CCDC80 Coiled-coil domain-containing protein 80, Homo sapiens

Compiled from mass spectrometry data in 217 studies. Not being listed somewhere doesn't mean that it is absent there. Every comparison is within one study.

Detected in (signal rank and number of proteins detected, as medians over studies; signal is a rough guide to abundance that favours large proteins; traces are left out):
  inner annulus fibrosus; no. 56 of 970 (1 study)
  NP/inner annulus fibrosus; no. 57 of 990 (1 study)
  outer annulus fibrosus; no. 77 of 1500 (1 study)
  3D bone model; no. 120 of 3300 (1 study)
  nucleus pulposus; no. 52 of 450 (2 studies, 40 to 63)
  intervertebral disc; no. 98 of 750 (2 studies, 56 to 140)
  valve interstitial cells; no. 330 of 7600 (1 study)
  mitral valve; no. 230 of 3000 (1 study)
  SGBS preadipocytes; no. 240 of 2600 (1 study)
  cartilage; no. 130 of 620 (1 study)
  articular cartilage deep zone; no. 64 of 99 (1 study)
  foreskin fibroblasts; no. 470 of 5100 (2 studies, 300 to 640)
  articular cartilage; no. 170 of 630 (3 studies, 58 to 570)
  brown adipocytes; no. 390 of 3100 (1 study)
  cultured adipocytes; no. 580 of 6000 (1 study)
  heart; no. 380 of 2500 (2 studies, 300 to 470)
  ARPE-19 cells; no. 750 of 8300 (1 study)
  cortex-derived Silk-Ovarioids; no. 210 of 580 (1 study)
  bone marrow-derived mesenchymal stromal cells; no. 230 of 650 (1 study)
  medulla-derived Silk-Ovarioids; no. 220 of 580 (1 study)
  aortic valve; no. 600 of 3800 (1 study)
  carotid atherosclerotic plaque; no. 650 of 4400 (1 study)
  dermal fibroblasts; no. 830 of 5800 (5 studies, 650 to 3300)
  H226 cells; no. 660 of 3100 (1 study)
  HFFF2 cells; no. 1100 of 6700 (1 study)
  Hs68 cells; no. 490 of 1200 (1 study)
  pancreatic tumor stroma; no. 630 of 1900 (1 study)
  iPSC-derived astrocytes (Homo sapiens with JC polyomavirus); no. 1300 of 7600 (1 study)
  hepatic stellate cells; no. 1300 of 6400 (1 study)
  LNCaP AI cells; no. 1300 of 6700 (1 study)
  arterial media; no. 420 of 670 (1 study)
  MRC-5 cells; no. 970 of 3600 (2 studies, 570 to 1400)
  stem cell-derived cardiomyocyte aggregates; no. 1000 of 4000 (1 study)
  pleura; no. 1300 of 5500 (1 study)
  bone marrow mesenchymal stem cells; no. 1400 of 5500 (2 studies, 900 to 1800)
  aortic smooth muscle cells; no. 1400 of 5300 (1 study)
  retinal pigment epithelium; no. 1700 of 7100 (1 study)
  MRC-5 cells (Homo sapiens with Simian adenovirus Y25 with Severe acute respiratory syndrome coronavirus 2); no. 1600 of 5900 (1 study)
  HFFF-TERT fibroblasts (Homo sapiens with human cytomegalovirus); no. 1500 of 5800 (1 study)
  left atrium; no. 1500 of 5300 (1 study)
  amniotic fluid; no. 880 of 1800 (1 study)
  intervertebral disc (Homo sapiens with Mycobacterium tuberculosis); no. 810 of 1400 (1 study)
  soleus muscle; no. 1700 of 5800 (1 study)
  cardiac fibroblasts; no. 1300 of 3200 (2 studies, 880 to 1700)
  bone marrow mesenchymal stromal cells; no. 1600 of 4800 (2 studies, 940 to 2300)
  midbrain organoids; no. 1800 of 6300 (1 study)
  pancreatic tumor; no. 2100 of 7600 (3 studies, 1700 to 2700)
  sonicate fluid; no. 1300 of 2700 (1 study)
  HFFF-TERT fibroblasts; no. 2000 of 6900 (2 studies, 1500 to 2600)
  osteoblasts; no. 2100 of 7100 (1 study)
  temporal artery; no. 1700 of 4200 (1 study)
  carotid artery; no. 1200 of 2200 (1 study)
  lentoid bodies; no. 2500 of 8700 (1 study)
  fibroblasts (Homo sapiens with Murine respirovirus); no. 2300 of 7300 (1 study)
  synovial fibroblasts; no. 2200 of 6000 (1 study)
  mesenchymal stem cells; no. 2400 of 6900 (2 studies, 1900 to 2900)
  skin; no. 1600 of 3200 (6 studies, 340 to 2700)
  fibroblasts; no. 2500 of 7300 (3 studies, 2100 to 4300)
  iPSC-derived cardiac cells; no. 2400 of 6800 (1 study)
  HFFF-TERT fibroblasts (Homo sapiens with Vaccinia virus); no. 2500 of 6900 (2 studies, 1800 to 3200)
  pancreatic stroma; no. 1300 of 2000 (1 study)
  mesangial cells; no. 2500 of 6800 (1 study)
  OVCAR-8 cells; no. 2500 of 6600 (1 study)
  cardiac microtissue; no. 1800 of 3300 (1 study)
  left ventricle myocardium; no. 1600 of 2800 (1 study)
  embryoid bodies; no. 2100 of 4700 (1 study)
  BT-549 cells; no. 2700 of 7500 (1 study)
  femoral artery; no. 1900 of 3600 (1 study)
  kidney cortex; no. 1800 of 3100 (1 study)
  skeletal muscle myotubes; no. 1900 of 3600 (1 study)
  skeletal muscle; no. 1900 of 3500 (2 studies, 1500 to 2300)
  embryonic stem cells; no. 3100 of 9000 (1 study)
  myotubes; no. 1700 of 2500 (1 study)
  skeletal muscle fibers; no. 1900 of 3200 (1 study)
  HFFF-TERT fibroblasts (Homo sapiens with Human betaherpesvirus 5); no. 2800 of 7000 (2 studies, 2700 to 2900)
  skin fibroblasts; no. 2300 of 4300 (8 studies, middle half 1000 to 2700)
  occipital artery; no. 2400 of 4200 (1 study)
  exocrine pancreas parenchyma; no. 2800 of 5900 (1 study)
  hTERT RPE-1 cells; no. 3000 of 6100 (2 studies, 1800 to 4100)
  astrocytes (Homo sapiens with Human immunodeficiency virus 1 with Severe acute respiratory syndrome coronavirus 2); no. 2800 of 5600 (1 study)
  CHME3 cells; no. 2400 of 3800 (1 study)
  breast; no. 3300 of 7300 (1 study)
  choroid plexus organoids; no. 3100 of 6300 (1 study)
  astrocytes; no. 3000 of 5600 (1 study)
  liver spheroids; no. 3100 of 5900 (1 study)
  MDA-MB-231 cells; no. 3600 of 7900 (2 studies, 3000 to 4200)
  dental pulp stem cells; no. 2700 of 4400 (1 study)
  TIG-3 cells; no. 3400 of 6700 (1 study)
  1BR3-hTERT cells; no. 3600 of 7400 (1 study)
  astrocytes (Homo sapiens with Severe acute respiratory syndrome coronavirus 2); no. 3100 of 5600 (1 study)
  ovarian tumor; no. 3600 of 7300 (1 study)
  HFF-1 cells; no. 3600 of 6500 (2 studies, 2500 to 4700)
  BJ-5ta cells; no. 3600 of 6400 (1 study)
  thoracic aorta; no. 3800 of 6800 (1 study)
  liver metastasis; no. 3900 of 7000 (1 study)
  osteosarcoma cells; no. 3900 of 7100 (1 study)
  liver endothelial cells; no. 4400 of 8400 (1 study)
  HepG2 cells; no. 4300 of 8200 (1 study)
  cholangiocytes; no. 4100 of 7500 (1 study)
  A549 cells; no. 4000 of 6800 (2 studies, 3600 to 4500)
  metastatic pancreatic ductal adenocarcinoma tumor; no. 4300 of 7000 (1 study)
  iPSC-derived astrocytes; no. 4300 of 6900 (3 studies, 3800 to 4300)
  cerebral organoids; no. 4000 of 6100 (1 study)
  synovial membrane; no. 4300 of 7000 (1 study)
  lung tumor; no. 3900 of 5700 (2 studies, 3300 to 4600)
  lung; no. 5500 of 9800 (2 studies, 4600 to 6300)
  breast tumor; no. 4600 of 6700 (1 study)
  SaOS-2 cells; no. 4800 of 7000 (1 study)
  HFFF2 cells (Homo sapiens with Human betaherpesvirus 5); no. 4800 of 6800 (1 study)
  EA.hy926 cells; no. 5200 of 7900 (2 studies, 4300 to 6000)
  HUVEC; no. 5400 of 8500 (1 study)
  kidney tubular epithelial cells; no. 5800 of 9200 (1 study)
  trophectoderm-like cells; no. 5700 of 8600 (1 study)
  Merkel cell carcinoma xenograft tumor (Homo sapiens with Mus musculus); no. 6800 of 11000 (1 study)

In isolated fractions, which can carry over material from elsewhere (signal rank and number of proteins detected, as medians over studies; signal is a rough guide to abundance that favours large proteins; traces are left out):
  pancreatic stellate cells, culture medium; no. 31 of 2100 (1 study)
  iPSC-derived astrocytes, extracellular vesicles; no. 68 of 3600 (1 study)
  bone marrow mesenchymal stromal cells, culture medium; no. 61 of 1900 (1 study)
  amniotic epithelial cells, culture medium; no. 51 of 890 (1 study)
  ASC52telo cells, extracellular vesicles; no. 100 of 3700 (1 study)
  J82 cells, extracellular matrix; no. 38 of 430 (1 study)
  mesenchymal stromal cells, extracellular vesicles; no. 91 of 2200 (1 study)
  bone marrow mesenchymal stem cells, culture medium; no. 70 of 870 (1 study)
  cancer-associated fibroblasts, culture medium; no. 160 of 4100 (1 study)
  stem cells from human exfoliated deciduous teeth, culture medium; no. 110 of 2100 (1 study)
  pancreatic stellate cells, cell surface; no. 120 of 1800 (1 study)
  iPSC-derived cardiac fibroblast matrix, decellularized extracellular matrix; no. 220 of 5700 (1 study)
  Kelly cells, culture medium; no. 81 of 690 (1 study)
  HaCaT cells, culture medium; no. 110 of 1200 (2 studies, 81 to 130)
  UM-UC-3 cells, extracellular matrix; no. 80 of 650 (1 study)
  adipose-derived mesenchymal stromal cells, culture medium; no. 94 of 870 (4 studies, 67 to 250)
  fibroblasts, culture medium; no. 66 of 400 (1 study)
  dermal fibroblasts, culture medium; no. 140 of 1500 (2 studies, 91 to 190)
  adipocytes, culture medium; no. 150 of 1600 (1 study)
  dental pulp stem cells, culture medium; no. 190 of 2300 (1 study)
  NB-19 cells, culture medium; no. 130 of 750 (1 study)
  iPSC-derived astrocytes, extracellular vesicles (Homo sapiens with JC polyomavirus); no. 300 of 3600 (1 study)
  WI-26 fibroblasts, culture medium; no. 230 of 2000 (1 study)
  blood vessel organoids, secretome; no. 120 of 510 (1 study)
  SW1573 cells, culture medium; no. 170 of 970 (1 study)
  amniotic mesenchymal stem cells, culture medium; no. 170 of 970 (1 study)
  MDA-MB-231 cells, culture medium; no. 240 of 1700 (2 studies, 34 to 450)
  articular cartilage explants, culture medium; no. 130 of 460 (1 study)
  keratinocytes, integrin adhesion complexes; no. 230 of 1500 (1 study)
  H2228 cells, culture medium; no. 230 of 1300 (1 study)
  nasal epithelial cells, mucus; no. 420 of 4000 (1 study)
  fibroblasts, organelles (Homo sapiens with Murine respirovirus); no. 600 of 6700 (1 study)
  aortic valve, core matrisome extract; no. 210 of 740 (1 study)
  mesenchymal stem cells, culture medium; no. 240 of 950 (1 study)
  glioblastoma cells, culture medium; no. 390 of 2400 (1 study)
  fibroblasts, organelles; no. 670 of 6700 (1 study)
  3D bone model, culture medium; no. 390 of 2300 (1 study)
  aorta, heparin cation exchange peak; no. 360 of 1900 (1 study)
  cardiac progenitor cells, extracellular vesicles; no. 270 of 1100 (1 study)
  MIA PaCa-2 cells, culture medium; no. 300 of 1100 (1 study)
  breast fibroblasts, extracellular vesicles; no. 400 of 1900 (1 study)
  HF-TERT fibroblasts, cell surface (Homo sapiens with human cytomegalovirus); no. 400 of 1700 (1 study)
  HFFF-TERT fibroblasts, cell surface; no. 420 of 1900 (2 studies, 180 to 660)
  lung cancer cell lines, culture medium; no. 650 of 4100 (1 study)
  dermal fibroblasts, extracellular matrix; no. 380 of 1400 (1 study)
  iPSC-derived cardiomyocytes, culture medium; no. 450 of 1500 (1 study)
  bronchial epithelial cells, mucus; no. 730 of 4000 (1 study)
  myotubes, culture medium; no. 610 of 2500 (1 study)
  colorectal cancer cell lines, culture medium; no. 790 of 4100 (1 study)
  MDA-MB-468 cells, culture medium; no. 620 of 2400 (1 study)
  HUVEC, culture medium; no. 760 of 3100 (1 study)
  iPSC-derived astrocytes, culture medium; no. 780 of 3100 (1 study)
  engineered vascular tissue, ECM-enriched extract (guanidine); no. 1300 of 7800 (1 study)
  pancreatic cancer cell lines, culture medium; no. 980 of 4100 (1 study)
  engineered vascular tissue, soluble extract; no. 2200 of 8100 (1 study)

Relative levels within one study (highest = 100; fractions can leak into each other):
  BT-549 cells 100, MDA-MB-231 cells 66, HCC1937 cells 51, MDA-MB-468 cells 34, down to MDA-MB-453 cells 20
  hepatic stellate cells 100, liver sinusoidal endothelial cells 2
  foreskin fibroblasts 100, induced pluripotent stem cells 9, embryoid bodies 8
  foreskin fibroblasts 100, embryonic stem cells 21, embryoid bodies 20
  foreskin fibroblasts 100, embryoid bodies 16, embryonic stem cells 15
  foreskin fibroblasts 100
  fractions of trophectoderm stem cells: extracellular vesicles 100
  RPE1 cells 100, U2OS cells 17, HEK293T cells 3, HCT116 cells 2
  SNU-182 cells 100, SNU-387 cells 96, PH5CH hepatocytes 40, HLE cells 9, down to Hep3B cells 3
  cancer-associated fibroblasts culture medium 100, lung cancer cell lines culture medium 44, colorectal cancer cell lines culture medium 31, pancreatic cancer cell lines culture medium 25
  SNU-182 cells 100, SNU-387 cells 94, PH5CH-LTm cells 76, PH5CM-LTb1 cells 52, down to Hep3B cells 3
  fractions of aorta: heparin cation exchange peak 100, whole extract 6, anion exchange late peak 5

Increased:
  human A549 lung adenocarcinoma cells; dexamethasone (1 µM, 48 h) vs untreated: 2.2-fold (n=4)
  culture medium of human articular cartilage explants; inflammatory cytokines (TNF-alpha, IL-6, sIL-6R) vs untreated: 6-fold (n=3, technical repeats)
  culture medium of human articular cartilage explants; cytokines plus injury vs untreated: 5.7-fold (n=3, technical repeats)
  human ASC/TERT1 adipose-derived mesenchymal stem cells carrying an empty vector; osteogenic induction for 14 days vs growth medium (day 0), mock control cells: 6.4-fold (n=3)
  human ASC/TERT1 adipose-derived mesenchymal stem cells carrying a control shRNA vector; osteogenic induction for 14 days vs growth medium (day 0), control shRNA cells: 4.5-fold (n=3)
  extracellular vesicles from conditioned medium of human bone marrow mesenchymal stromal cells vs extracellular vesicles prepared from unconditioned platelet lysate-supplemented culture medium; active MSC-EV preparations vs platelet lysate EV control: 63-fold (n=3)
  surgically resected breast tissue from patients with triple-negative breast cancer; triple-negative breast tumor vs matched adjacent non-tumor tissue: 1.7-fold (n=9)
  conditioned basal media from primary human coronary artery smooth muscle cells; wild-type anastellin (30 µM, 24 h) vs untreated: 3.9-fold (n=3)
  normal human dermal fibroblasts cultured in vitro; conversion into adipocyte-like cells vs non-converted fibroblasts: 2.6-fold (n=6)
  human HT-1080 cells; NCGC-6782 (1 µM, 24 h) vs DMSO: 4.6-fold (n=4)
  human hTERT RPE-1 retinal pigment epithelial cells; ionizing radiation-induced senescence vs proliferating cells: 4.1-fold (n=4)
  human Huh7 hepatoma cells; 10 mM FAC vs untreated: 1.7-fold (n=4)
  human Huh7 hepatoma cells; 10 mM FAC with copper vs untreated: 2.1-fold (n=4)
  proliferative early-passage human IMR90 lung fibroblasts; serum starvation (0.01% FBS, 1 day) vs complete medium: 1.7-fold (n=3)
  human IMR90 lung fibroblasts; replicative senescence vs proliferative cells: 1.6-fold (n=4)
  infrarenal abdominal aorta tissue from human adults; aneurysm tissue without thrombus vs control aorta: 7.3-fold (n=5)
  decellularized extracellular matrix deposited by iPSC-derived cardiac fibroblasts; pro-fibrotic conditions (no bFGF, higher seeding density) vs control (bFGF): 3.8-fold (n=3)
  human induced pluripotent stem cells differentiated into keratinocytes in culture; day 17 of differentiation vs day 0: quantified only in Day 17 (n=5)
  human LX2 hepatic stellate cells; 25% cell-free amniotic fluid vs serum-free medium alone: 2.2-fold (n=3)
  human LX2 hepatic stellate cells; A-83-01 vs no inhibitor, both with TGFb: 1.7-fold (n=3)
  human LX2 hepatic stellate cells; 25% cell-free amniotic fluid vs none, both with TGFb: 3.7-fold (n=3)
  human LX-2 hepatic stellate cell line lysates; TGF-β1 vs untreated: 2.4-fold (n=6)
  conditioned medium of human LX-2 hepatic stellate cell line; TGF-β1 vs untreated: 1.5-fold (n=4)
  conditioned medium of human MIA PaCa-2 cells; MMP15 siRNA vs control siRNA: 2-fold (n=3)
  conditioned medium of immortalized Duchenne muscular dystrophy human myotubes; TGFb1 (20 ng/ml, 5 h) vs untreated, both with control siRNA: 2.2-fold (n=3)
  human PC3 cells; compound T (48 h) vs DMSO: quantified only in PC3 T (n=3)
  human ReNcell neural stem cells differentiated into neurons; day 8 vs day 0 of neuronal induction, 2D culture: 1.8-fold (n=2)
  human ReNcell neural stem cells differentiated into neurons; day 18 vs day 0 of neuronal induction, 2D culture: 3.6-fold (n=2)
  human ReNcell neural stem cells differentiated into neurons; day 18 vs day 0 of neuronal induction, 3D culture: 2.7-fold (n=2)
  human RPE1 cells arrested in G1 with palbociclib; palbociclib 6 days vs 2 days: 1.4-fold (n=3)
  human SK-HEP-1 hepatocellular carcinoma cells; 3D culture vs 2D culture: 5.1-fold (n=4)
  human UM-Chor1 chordoma cells expressing Cas9; TBXT-inhibiting DARPin D4 vs control DARPin E3_5, both with non-targeting sgRNA: 4-fold (n=3)
  human UM-Chor1 chordoma cells expressing Cas9; TBXT-inhibiting DARPin D4 vs control DARPin E3_5, both with IGFBP3 knockout: 2.9-fold (n=3)
  human WI-38 fibroblast cells; aging vs control: 2-fold

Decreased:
  conditioned medium of human adipocytes differentiated in culture from adipose-derived stem cells; HSL siRNA knockdown vs control GFP siRNA: 1.6-fold (n=8)
  adrenal gland tissue from children; adrenocortical tumour vs normal adrenal tissue: 1.9-fold (n=32)
  extracellular vesicles isolated from human amniotic fluid; term vs second trimester gestation: 1.9-fold (n=6)
  concentrated conditioned medium of human bone marrow-derived multipotent stromal cells cultured in serum-free medium; CHIR99021 plus IFN-gamma vs untreated: 1.6-fold (n=4)
  human bone marrow-derived mesenchymal stromal cells expanded in culture; adipogenic differentiation (14 days) vs undifferentiated: 2.5-fold (n=5)
  engineered cardiac microtissues from human embryonic stem cell-derived cardiomyocytes and fibroblasts; hESC-macrophage engraftment vs no macrophages, day 3: 2-fold (n=7)
  conditioned medium of human H1299 leader subpopulation cells vs conditioned medium of human H1299 follower subpopulation cells; leader vs follower subpopulation: 6.3-fold (n=4)
  adipocytes differentiated in culture from stromal vascular fraction cells of human subcutaneous adipose tissue; rosiglitazone vs solvent control: 2.2-fold (n=7)
  culture medium of human HaCaT keratinocytes; IL-1β vs vehicle control: 4.6-fold (n=5)
  human HFF-1 foreskin fibroblasts; HCMV infection (48 h) vs mock, in wild-type cells: 1.7-fold (n=4)
  human HFF-1 foreskin fibroblasts; HCMV infection (72 h) vs mock, in wild-type cells: 2-fold (n=4)
  human HFF-1 foreskin fibroblasts; HCMV infection (48 h) vs mock, in ZAP knockout cells: 2-fold (n=4)
  human HFF-1 foreskin fibroblasts; HCMV infection (72 h) vs mock, in ZAP knockout cells: 2-fold (n=4)
  human HFFF-TERT fibroblasts; vaccinia virus 12 h vs 18 h mock: 1.3-fold (n=3)
  human HFFF-TERT telomerase-immortalised foreskin fibroblasts; MVA infection (4 h) vs mock-infected: 1.6-fold (n=2)
  human HFFF-TERT telomerase-immortalised foreskin fibroblasts; MVA infection (8 h) vs mock-infected: 1.7-fold (n=2)
  human HFFF-TERT telomerase-immortalised foreskin fibroblasts; MVA infection (12 h) vs mock-infected: 2.2-fold (n=2)
  human HFFF-TERT telomerase-immortalised foreskin fibroblasts; MVA infection (18 h) vs mock-infected: 1.6-fold (n=2)
  human HFFF-TERT telomerase-immortalised foreskin fibroblasts; MVA infection with cytosine arabinoside (18 h) vs mock-infected: 1.7-fold (n=2)
  human HMC3 microglial cells; narciclasine (24 h) vs DMSO: 4.5-fold (n=3)
  human HMC3 microglial cells; Torin2 (24 h) vs DMSO: 2.3-fold (n=3)
  ionizing radiation-induced senescent human hTERT RPE-1 cells; PRDX6 siRNA vs non-targeting siRNA, in senescent cells: 4.7-fold (n=8)
  proliferative early-passage human IMR90 lung fibroblasts; hydrogen peroxide (2 h, lysed 24 h later) vs untreated: 1.9-fold (n=3)
  human induced pluripotent stem cells 201B7 vs human dermal fibroblasts HDF1388 in culture; iPSC 201B7 vs parental dermal fibroblasts: quantified only in Fibroblasts (n=3)
  human JMSU1 bladder cancer cells; erdafitinib-resistant vs parental: 3.1-fold (n=3)
  immortalized human KM155C25 skeletal muscle satellite cells; differentiation day 1 (24 h) vs proliferating myoblasts (day -1): 1.6-fold (n=3)
  primary human myotubes differentiated in culture from skeletal muscle myoblasts in serum-free medium; IGF1 supplementation vs none, day 3 of differentiation: 3.2-fold (n=4)
  primary human myotubes differentiated in culture from skeletal muscle myoblasts in serum-free medium; IGF1 supplementation vs none, day 5 of differentiation: 3.7-fold (n=4)
  primary human myotubes differentiated in culture from skeletal muscle myoblasts in serum-free medium; IGF1 supplementation vs none, day 9 of differentiation: 2.2-fold (n=4)
  primary human myotubes differentiated in culture from skeletal muscle myoblasts in serum-free medium; day 10 vs day 1 of differentiation, with IGF1: 1.7-fold (n=4)
  human induced pluripotent stem cell-derived retinal pigment epithelium monolayers; 12 h after enzymatic dissociation vs undissociated monolayer: 1.8-fold (n=3)
  in vitro differentiated human SGBS adipocytes; rosiglitazone vs DMSO (8 days): 1.5-fold (n=3)
  sonicate fluid from arthroplasty components removed at revision surgery from people; periprosthetic joint infection vs non-infectious arthroplasty failure: 1.9-fold (n=24)
  tissue-engineered human veins; reconditioning with whole blood vs decellularized: 1.5-fold (n=15)

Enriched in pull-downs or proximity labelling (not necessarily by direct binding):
  streptavidin pull-downs of biotinylated proteins from human ARPE-19 cells stably expressing BirA* fusions; TMEM98-BirA* pull-down vs BirA* alone: 2.6-fold (n=3)
  human cerebrospinal fluid peptides in the flow-through of mixed-mode anion exchange glycopeptide enrichment; nanoparticle set A enrichment vs no nanoparticles: quantified only in Nanoparticle A (n=2)
  human cerebrospinal fluid peptides in the flow-through of mixed-mode anion exchange glycopeptide enrichment; nanoparticle set B enrichment vs no nanoparticles: quantified only in Nanoparticle B (n=2)
  RNA pull-downs from differentiated primary human skeletal muscle myotubes; TMEM9B-AS1 RNA pull-down vs negative control RNA pull-down: 15-fold (n=3)
  StcE E447D mucin pull-downs from human OVCAR-3 ovarian cancer cell lysate vs human OVCAR-3 ovarian cancer cell lysate; StcE E447D pull-down vs unenriched lysate: 590-fold (n=3)
  streptavidin pull-downs from human U87MG glioma cells; endocytosed biotinylated capture vs control capture, normoxia: quantified only in Endocytosed normoxia (n=3)
  streptavidin pull-downs from human U87MG glioma cells; endocytosed biotinylated capture vs control capture, hypoxia: quantified only in Endocytosed hypoxia (n=3)

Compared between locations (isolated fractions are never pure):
  Homo sapiens; embryonal carcinoma cells vs foreskin fibroblasts: quantified only in Fibroblasts (n=3)
  guanidine-HCl extracts of thoracic aortic aneurysm tissue from patients; heparin cation exchange peak vs protein extract: 12-fold higher (n=4)
  Homo sapiens culture medium; CAF secretome vs colorectal cancer cell secretome: 3.5-fold higher (n=9)
  Homo sapiens cardiac progenitor cells extracellular vesicles; P1 subpopulation vs unfractionated bulk sEVs: 4.3-fold lower (n=4)
  Homo sapiens cardiac progenitor cells extracellular vesicles; P2 subpopulation vs unfractionated bulk sEVs: 2.6-fold lower (n=4)
  Homo sapiens cardiac progenitor cells extracellular vesicles; P3 subpopulation vs unfractionated bulk sEVs: 2.2-fold lower (n=4)
  Homo sapiens; embryonic stem cells vs foreskin fibroblasts: quantified only in Fibroblasts (n=3)
  Homo sapiens; fibroblasts vs iPSCs: 10-fold higher (n=3)
  Homo sapiens; foreskin fibroblasts vs H9 embryonic stem cells: 4.7-fold higher (n=3)
  Homo sapiens; foreskin fibroblasts vs HS980 embryonic stem cells: 6.6-fold higher (n=3)
  Homo sapiens; hepatic stellate cells vs hepatocytes: quantified only in Stellate cells (n=3)
  Homo sapiens; stroma vs tumor epithelium: 11-fold higher (n=15)
  Homo sapiens; subacromial bursa vs supraspinatus tendon: 1.8-fold lower (n=7)
  Homo sapiens trophectoderm stem cells; extracellular vesicles vs whole cell lysate: quantified only in EVs (n=6)

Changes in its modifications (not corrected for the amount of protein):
  S409 phosphorylation (Q76M96): human RPE-1 retinal pigment epithelial cells; DYRK1A(WT)-SFB overexpression vs parental: 3.2-fold higher (n=4)
  S409 phosphorylation (Q76M96): human RPE-1 retinal pigment epithelial cells; kinase-dead DYRK1A(K188R)-SFB vs wild-type DYRK1A-SFB overexpression: 2.6-fold lower (n=4)
  S503 phosphorylation (Q76M96): differentiated human SGBS adipocytes at day 12; 2 µM rosiglitazone vs solvent control: 6-fold lower (n=4)